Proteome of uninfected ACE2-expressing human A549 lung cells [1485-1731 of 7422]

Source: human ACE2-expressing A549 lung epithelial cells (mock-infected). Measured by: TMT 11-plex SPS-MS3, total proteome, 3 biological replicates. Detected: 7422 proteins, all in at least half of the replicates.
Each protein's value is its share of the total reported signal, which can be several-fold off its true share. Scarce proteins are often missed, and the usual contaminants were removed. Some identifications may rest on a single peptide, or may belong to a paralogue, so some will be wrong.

STIM1: 0.02%; CMPK1: 0.02%; RBM4: 0.02%; SETD3: 0.02%; TICAM2: 0.02%; ASH2L: 0.02%; ACAT2: 0.02%; ACOT13: 0.02%; ASNS: 0.02%; COASY: 0.02%; PC: 0.02%; RAD21: 0.02%; HSD17B12: 0.02%; PMPCB: 0.02%.
CHMP1A: 0.02%; LSM14A: 0.02%; GPS1: 0.02%; EFHD2: 0.02%; MRPS27: 0.02%; SNU13: 0.02%; GCC2: 0.02%; TAX1BP1: 0.02%; LRBA: 0.02%; STBD1: 0.02%; NOP14: 0.02%; POLDIP2: 0.02%; DHFR: 0.02%; ERO1A: 0.02%.
HSD17B11: 0.02%; DOCK7: 0.02%; SAMM50: 0.02%; USP15: 0.02%; PURA: 0.02%; MAT2B: 0.02%; RPL38: 0.02%; DCBLD2: 0.02%; NDUFA10: 0.02%; NMI: 0.02%; PCMT1: 0.02%; SMAP: 0.02%; STAM: 0.02%; FAM107B: 0.02%.
DIDO1: 0.02%; ANKHD1: 0.02%; EBNA1BP2: 0.02%; TBC1D13: 0.02%; PARN: 0.02%; PAPOLA: 0.019%; SEC62: 0.019%; HMGN1: 0.019%; CZIB: 0.019%; DDX18: 0.019%; PALLD: 0.019%; FAU: 0.019%; ITGA6: 0.019%; RPL36: 0.019%.
LSM2: 0.019%; SEC16A: 0.019%; ASCC3: 0.019%; SH3KBP1: 0.019%; IK: 0.019%; EXOC4: 0.019%; WDR12: 0.019%; TACC2: 0.019%; FECH: 0.019%; TRIP11: 0.019%; HEXIM1: 0.019%; DUT: 0.019%; NDUFV2: 0.019%; CD55: 0.019%.
DLAT: 0.019%; PHF5A: 0.019%; GSK3A: 0.019%; MRPS31: 0.019%; USP47: 0.019%; EIF4G3: 0.019%; IPO4: 0.019%; SAMHD1: 0.019%; DNAJC3: 0.019%; DIABLO: 0.019%; REXO2: 0.019%; CLMN: 0.019%; GFM1: 0.019%; TLE4: 0.019%.
G3BP2: 0.019%; EIF2B1: 0.019%; CAB39: 0.019%; QDPR: 0.019%; SMARCA2: 0.019%; GIT1: 0.019%; APP: 0.019%; NIFK: 0.019%; KIF4A: 0.019%; HERC4: 0.019%; GAR1: 0.019%; CLUH: 0.019%; TRIOBP: 0.019%; NUDCD1: 0.019%.
BAX: 0.019%; NAA35: 0.019%; METAP1: 0.019%; SRGAP1: 0.019%; NCAPG: 0.019%; SFXN3: 0.019%; ASL: 0.019%; COPE: 0.019%; GNL3: 0.019%; U2AF1: 0.019%; SFXN1: 0.019%; DERA: 0.019%; CRTAP: 0.019%; KPNA1: 0.019%.
BANF1: 0.019%; DDB2: 0.019%; AIMP2: 0.019%; SRP54: 0.019%; FAF2: 0.019%; LONP1: 0.019%; SYNM: 0.019%; PTGR2: 0.019%; NUP54: 0.019%; GTF3C3: 0.019%; CLASP2: 0.019%; DRG2: 0.019%; SMARCA1: 0.019%; TTC1: 0.019%.
MYEF2: 0.019%; WDR5: 0.019%; PHF14: 0.019%; ALDH16A1: 0.019%; BUB3: 0.019%; PAPSS1: 0.019%; HAGH: 0.019%; MRPS2: 0.019%; PREP: 0.019%; RPS14: 0.019%; PPM1B: 0.019%; TTLL12: 0.019%; ITPR1: 0.019%; SMAD2: 0.019%.
CPLX1: 0.019%; CAPG: 0.019%; HDAC2: 0.019%; WDR44: 0.019%; GOLGA3: 0.019%; SIPA1L3: 0.018%; ALDH6A1: 0.018%; APRT: 0.018%; SRSF4: 0.018%; UCHL5: 0.018%; EXOSC7: 0.018%; NDUFA2: 0.018%; TSG101: 0.018%; SGPL1: 0.018%.
ARHGEF7: 0.018%; HEBP1: 0.018%; PIR: 0.018%; OCIAD1: 0.018%; ZZEF1: 0.018%; EPHA2: 0.018%; HLA-A: 0.018%; PELP1: 0.018%; ACADSB: 0.018%; ACSF2: 0.018%; HDAC1: 0.018%; TBRG4: 0.018%; PFKM: 0.018%; FAHD2A: 0.018%.
PSMD7: 0.018%; LGALS3BP: 0.018%; TCEA1: 0.018%; CAMK2B: 0.018%; UBFD1: 0.018%; CHMP2B: 0.018%; TM9SF4: 0.018%; PRKAA1: 0.018%; CPPED1: 0.018%; RAB35: 0.018%; NDUFS4: 0.018%; ATP6V1B2: 0.018%; HMBS: 0.018%; SPATS2L: 0.018%.
PGM2L1: 0.018%; OCIAD2: 0.018%; VPS50: 0.018%; PRPSAP1: 0.018%; RRP8: 0.018%; GORASP2: 0.018%; NELFE: 0.018%; TRIP13: 0.018%; COX6B1: 0.018%; EIF3F: 0.018%; SPCS2: 0.018%; CYCS: 0.018%; COMT: 0.018%; PXN: 0.018%.
THYN1: 0.018%; CSTF1: 0.018%; INPP4B: 0.018%; HCCS: 0.018%; NME1: 0.018%; DOCK5: 0.018%; CUL4A: 0.018%; SNX5: 0.018%; H2AC21: 0.018%; CHMP1B: 0.018%; MT-CO2: 0.018%; LAMP1: 0.018%; PSMB6: 0.018%; NEMF: 0.018%.
CSNK1A1: 0.018%; TAX1BP3: 0.018%; RAP1GDS1: 0.018%; BMS1: 0.018%; MUC5AC: 0.018%; UTP15: 0.018%; ARF4: 0.018%; PSPH: 0.018%; PPME1: 0.018%; LSS: 0.018%; GSDME: 0.018%; NDRG1: 0.018%; QNG1: 0.018%; PPP1R9B: 0.018%.
UCHL3: 0.018%; SNRNP40: 0.018%; EMD: 0.018%; ERGIC1: 0.018%; CELF1: 0.018%; ARFGAP1: 0.018%; POLR1G: 0.018%; ESF1: 0.018%; PAF1: 0.018%; MCMBP: 0.018%; UTP20: 0.018%; CDC73: 0.018%; NUP88: 0.018%; NUDT9: 0.018%.
PSMD10: 0.018%; LAS1L: 0.018%; PMVK: 0.018%; LARP7: 0.018%; NBN: 0.018%; NENF: 0.018%; APOL2: 0.018%; VPS4B: 0.018%; FKBP8: 0.018%.